BT_3519 (SusC homolog), Bacteroides thetaiotaomicron

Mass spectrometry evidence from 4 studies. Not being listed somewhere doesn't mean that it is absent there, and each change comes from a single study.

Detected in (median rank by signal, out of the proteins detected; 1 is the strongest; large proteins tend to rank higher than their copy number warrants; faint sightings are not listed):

  cultured cells; #670 of 1800 (2 studies, 520 to 820)

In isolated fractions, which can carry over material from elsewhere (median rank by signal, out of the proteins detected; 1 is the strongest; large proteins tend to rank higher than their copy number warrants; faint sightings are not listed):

  cultured cells, outer membrane vesicles; #200 of 760 (1 study)

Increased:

  ppGpp0 in rokA deletion vs rokA deletion alone [whole cells of Bacteroides thetaiotaomicron VPI-5482]: 5.2-fold (n=5)

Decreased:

  egg-white protein vs yeast protein as sole carbon source [Bacteroides thetaiotaomicron VPI-5482 cultures in minimal medium]: 2.8-fold (n=4)
  rokA (glucokinase) deletion vs wild type [whole cells of Bacteroides thetaiotaomicron VPI-5482]: 7.1-fold (n=5)
  rokA deletion in ppGpp0 background vs ppGpp0 alone [whole cells of Bacteroides thetaiotaomicron VPI-5482]: 1.6-fold (n=6)